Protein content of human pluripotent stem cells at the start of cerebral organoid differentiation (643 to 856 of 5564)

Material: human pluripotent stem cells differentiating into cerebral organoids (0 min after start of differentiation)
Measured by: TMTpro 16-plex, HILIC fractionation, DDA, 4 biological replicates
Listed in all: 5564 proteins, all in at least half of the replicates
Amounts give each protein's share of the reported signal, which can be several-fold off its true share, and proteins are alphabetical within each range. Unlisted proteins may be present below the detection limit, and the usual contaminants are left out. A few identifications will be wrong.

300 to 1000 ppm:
Medium-chain specific acyl-CoA dehydrogenase, mitochondrial (ACADM)
Acetyl-CoA acetyltransferase, cytosolic (ACAT2)
Cytoplasmic aconitate hydratase (ACO1)
Adenylosuccinate lyase (ADSL)
Mitochondrial inner membrane m-AAA protease component AFG3L2 (AFG3L2)
Alkyldihydroxyacetonephosphate synthase, peroxisomal (AGPS)
Apoptosis-inducing factor 1, mitochondrial (AIFM1)
Aminoacyl tRNA synthase complex-interacting multifunctional protein 1 (AIMP1)
CD166 antigen (ALCAM)
Aldehyde dehydrogenase X, mitochondrial (ALDH1B1)
Alkaline phosphatase, tissue-nonspecific isozyme (ALPL)
Annexin A2 (ANXA2/ANXA2P2)
AP-1 complex subunit beta-1 (AP1B1)
AP-3 complex subunit delta-1 (AP3D1)
Acylamino-acid-releasing enzyme (APEH)
RNA helicase aquarius (AQR)
Brefeldin A-inhibited guanine nucleotide-exchange protein 1 (ARFGEF1)
AT-rich interactive domain-containing protein 1A (ARID1A)
Damage-control phosphatase ARMT1 (ARMT1)
ATPase family AAA domain-containing protein 3A (ATAD3A)
Sodium/potassium-transporting ATPase subunit beta-3 (ATP1B3)
ATP synthase peripheral stalk subunit OSCP, mitochondrial (ATP5PO)
Barrier-to-autointegration factor (BANF1)
Nucleosome-remodeling factor subunit BPTF (BPTF)
eIF5-mimic protein 2 (BZW1)
eIF5-mimic protein 1 (BZW2)
Histone-arginine methyltransferase CARM1 (CARM1)
Cystathionine beta-synthase (CBS)
Chromobox protein homolog 3 (CBX3)
Cell division cycle and apoptosis regulator protein 1 (CCAR1)
CD2-associated protein (CD2AP)
Cadherin-1 (CDH1)
COP9 signalosome complex subunit 2 (COPS2)
COP9 signalosome complex subunit 4 (COPS4)
Cytochrome c oxidase subunit 5A, mitochondrial (COX5A)
Cellular retinoic acid-binding protein 2 (CRABP2)
Citrate synthase, mitochondrial (CS)
Catenin delta-1 (CTNND1)
Cullin-3 (CUL3)
Cullin-4B (CUL4B)
Dynactin subunit 2 (DCTN2)
Putative hydrolase DDAH2 (DDAH2)
Dolichyl-diphosphooligosaccharide--protein glycosyltransferase 48 kDa subunit (DDOST)
Probable ATP-dependent RNA helicase DDX27 (DDX27)
Delta(24)-sterol reductase (DHCR24)
ATP-dependent RNA helicase DHX30 (DHX30)
ATP-dependent DNA/RNA helicase DHX36 (DHX36)
Exosome complex exonuclease RRP44 (DIS3)
Dihydrolipoyllysine-residue acetyltransferase component of pyruvate dehydrogenase complex, mitochondrial (DLAT)
Dihydrolipoyllysine-residue succinyltransferase component of 2-oxoglutarate dehydrogenase complex, mitochondrial (DLST)
DnaJ homolog subfamily A member 2 (DNAJA2)
DnaJ homolog subfamily C member 7 (DNAJC7)
DnaJ homolog subfamily C member 8 (DNAJC8)
Dynamin-1-like protein (DNM1L)
Delta(3,5)-Delta(2,4)-dienoyl-CoA isomerase, mitochondrial (ECH1)
Enoyl-CoA hydratase, mitochondrial (ECHS1)
Elongation factor 1-beta (EEF1B2)
Eukaryotic translation elongation factor 1 epsilon-1 (EEF1E1)
Eukaryotic translation initiation factor 2A (EIF2A)
Eukaryotic translation initiation factor 2 subunit 3 (EIF2S3/EIF2S3B)
Eukaryotic translation initiation factor 3 subunit D (EIF3D)
Eukaryotic translation initiation factor 3 subunit I (EIF3I)
Eukaryotic translation initiation factor 4B (EIF4B)
ER membrane protein complex subunit 1 (EMC1)
Erlin-2 (ERLIN2)
Electron transfer flavoprotein subunit beta (ETFB)
Fanconi anemia group I protein (FANCI)
Phenylalanine--tRNA ligase beta subunit (FARSB)
Fumarate hydratase, mitochondrial (FH)
Ferritin light chain (FTL)
pre-rRNA 2'-O-ribose RNA methyltransferase FTSJ3 (FTSJ3)
Elongation factor G, mitochondrial (GFM1)
Golgi apparatus protein 1 (GLG1)
Nucleolar GTP-binding protein 2 (GNL2)
Golgi membrane protein 1 (GOLM1)
Aspartate aminotransferase, cytoplasmic (GOT1)
Glutathione reductase, mitochondrial (GSR)
General transcription factor 3C polypeptide 1 (GTF3C1)
Histone H1.10 (H1-10)
Very-long-chain (3R)-3-hydroxyacyl-CoA dehydratase 3 (HACD3)
Trifunctional enzyme subunit beta, mitochondrial (HADHB)
HBS1-like protein (HBS1L)
Histone deacetylase 2 (HDAC2)
Hepatoma-derived growth factor (HDGF)
Lymphoid-specific helicase (HELLS)
Hexokinase-2 (HK2)
Hypoxanthine-guanine phosphoribosyltransferase (HPRT1)
3-hydroxyacyl-CoA dehydrogenase type-2 (HSD17B10)
Very-long-chain 3-oxoacyl-CoA reductase (HSD17B12)
17S U2 SnRNP complex component HTATSF1 (HTATSF1)
Isoleucine--tRNA ligase, mitochondrial (IARS2)
Inosine triphosphate pyrophosphatase (ITPA)
Kinesin-like protein KIF11 (KIF11)
Chromosome-associated kinesin KIF4A (KIF4A)
Kinesin light chain 1 (KLC1)
Importin subunit alpha-3 (KPNA4)
LIM and SH3 domain protein 1 (LASP1)
Mitochondrial proton/calcium exchanger protein (LETM1)
Lipopolysaccharide-responsive and beige-like anchor protein (LRBA)
Alpha-2-macroglobulin receptor-associated protein (LRPAP1)
Melanoma-associated antigen D2 (MAGED2)
Microtubule-associated protein RP/EB family member 1 (MAPRE1)
Helicase MOV-10 (MOV10)
Double-strand break repair protein MRE11 (MRE11)
Monofunctional C1-tetrahydrofolate synthase, mitochondrial (MTHFD1L)
Myosin light polypeptide 6 (MYL6)
Unconventional myosin-Ib (MYO1B)
Unconventional myosin-VI (MYO6)
N-alpha-acetyltransferase 50 (NAA50)
NEDD8-activating enzyme E1 regulatory subunit (NAE1)
RNA cytidine acetyltransferase (NAT10)
Condensin complex subunit 2 (NCAPH)
Nck-associated protein 1 (NCKAP1)
NACHT, LRR and PYD domains-containing protein 2 (NLRP2)
Sterol-4-alpha-carboxylate 3-dehydrogenase, decarboxylating (NSDHL)
Vesicle-fusing ATPase (NSF)
Nuclear pore complex protein Nup107 (NUP107)
Nuclear pore membrane glycoprotein 210 (NUP210)
Nucleoporin p54 (NUP54)
Protein O-GlcNAcase (OGA)
2-oxoglutarate dehydrogenase complex component E1 (OGDH)
UDP-N-acetylglucosamine--peptide N-acetylglucosaminyltransferase 110 kDa subunit (OGT)
Platelet-activating factor acetylhydrolase IB subunit alpha1 (PAFAH1B3)
Protein PALS2 (PALS2)
Bifunctional 3'-phosphoadenosine 5'-phosphosulfate synthase 1 (PAPSS1)
Protein PBDC1 (PBDC1)
Pericentriolar material 1 protein (PCM1)
Programmed cell death protein 5 (PDCD5)
Pyridoxal-dependent decarboxylase domain-containing protein 1 (PDXDC1)
ATP-dependent 6-phosphofructokinase, liver type (PFKL)
ATP-dependent 6-phosphofructokinase, platelet type (PFKP)
Phosphoglucomutase-1 (PGM1)
D-3-phosphoglycerate dehydrogenase (PHGDH)
1-phosphatidylinositol 4,5-bisphosphate phosphodiesterase gamma-1 (PLCG1)
Pinin (PNN)
Serine/threonine-protein phosphatase 2A 55 kDa regulatory subunit B alpha isoform (PPP2R2A)
Thioredoxin-dependent peroxide reductase, mitochondrial (PRDX3)
DNA primase small subunit (PRIM1)
Pre-mRNA-processing factor 40 homolog A (PRPF40A)
Proteasome subunit beta type-6 (PSMB6)
26S proteasome regulatory subunit 10B (PSMC6)
26S proteasome non-ATPase regulatory subunit 12 (PSMD12)
Inactive tyrosine-protein kinase 7 (PTK7)
KH domain-containing RNA-binding protein QKI (QKI)
Glutamine and serine-rich protein 1 (QSER1)
Ras-related protein Rab-13 (RAB13)
Ras-related protein Rab-14 (RAB14)
Ras-related protein Rab-2A (RAB2A)
Rab3 GTPase-activating protein non-catalytic subunit (RAB3GAP2)
Ras-related protein Rab-6A (RAB6A)
Ran GTPase-activating protein 1 (RANGAP1)
RNA-binding protein 39 (RBM39)
RNA-binding protein 4 (RBM4/RBM4B)
Aminopeptidase B (RNPEP)
Rho-associated protein kinase 1 (ROCK1)
RNA polymerase II-associated protein 3 (RPAP3)
Large ribosomal subunit protein eL34 (RPL34)
Large ribosomal subunit protein uL18 (RPL5)
RPS10
Small ribosomal subunit protein eS12 (RPS12)
Ribosome biogenesis regulatory protein homolog (RRS1)
Reticulon-4 (RTN4)
Phosphatidylinositol-3-phosphatase SAC1 (SACM1L)
Scaffold attachment factor B1 (SAFB)
U4/U6.U5 tri-snRNP-associated protein 1 (SART1)
SEC23-interacting protein (SEC23IP)
Protein transport protein Sec31A (SEC31A)
Selenoprotein H (SELENOH)
Septin-9 (SEPTIN9)
Splicing factor 1 (SF1)
Splicing factor 3A subunit 3 (SF3A3)
SAFB-like transcription modulator (SLTM)
SWI/SNF-related matrix-associated actin-dependent regulator of chromatin subfamily D member 1 (SMARCD1)
SWI/SNF-related matrix-associated actin-dependent regulator of chromatin subfamily E member 1 (SMARCE1)
Spermine synthase (SMS)
U5 small nuclear ribonucleoprotein 40 kDa protein (SNRNP40)
U1 small nuclear ribonucleoprotein A (SNRPA)
SNW domain-containing protein 1 (SNW1)
Sorting nexin-2 (SNX2)
Superoxide dismutase [Mn], mitochondrial (SOD2)
Protein SON (SON)
Serine/arginine repetitive matrix protein 2 (SRRM2)
Signal transducer and activator of transcription 1-alpha/beta (STAT1)
Signal transducer and activator of transcription 3 (STAT3)
Double-stranded RNA-binding protein Staufen homolog 1 (STAU1)
Stathmin (STMN1)
Stomatin-like protein 2, mitochondrial (STOML2)
Transcription elongation factor SPT5 (SUPT5H)
Transcription elongation factor SPT6 (SUPT6H)
Switch-associated protein 70 (SWAP70)
Tubulin-specific chaperone A (TBCA)
Testis-expressed protein 10 (TEX10)
Transferrin receptor protein 1 (TFRC)
Mitochondrial import inner membrane translocase subunit TIM44 (TIMM44)
Mitochondrial import receptor subunit TOM70 (TOMM70)
Tubulin--tyrosine ligase-like protein 12 (TTLL12)
Thioredoxin domain-containing protein 5 (TXNDC5)
Thioredoxin reductase 1, cytoplasmic (TXNRD1)
U2 snRNP-associated SURP motif-containing protein (U2SURP)
Ubiquitin-like modifier-activating enzyme 6 (UBA6)
Protein unc-45 homolog A (UNC45A)
Cytochrome b-c1 complex subunit 7 (UQCRB)
Cytochrome b-c1 complex subunit 2, mitochondrial (UQCRC2)
Ubiquitin carboxyl-terminal hydrolase 14 (USP14)
Vasodilator-stimulated phosphoprotein (VASP)
Synaptic vesicle membrane protein VAT-1 homolog-like (VAT1L)
Prefoldin subunit 3 (VBP1)
Non-selective voltage-gated ion channel VDAC2 (VDAC2)
Serine/threonine-protein kinase VRK1 (VRK1)
Exportin-7 (XPO7)
14-3-3 protein gamma (YWHAG)
Zinc finger MYM-type protein 2 (ZMYM2)
MYND-type zinc finger-containing chromatin reader ZMYND8 (ZMYND8)
DBIRD complex subunit ZNF326 (ZNF326)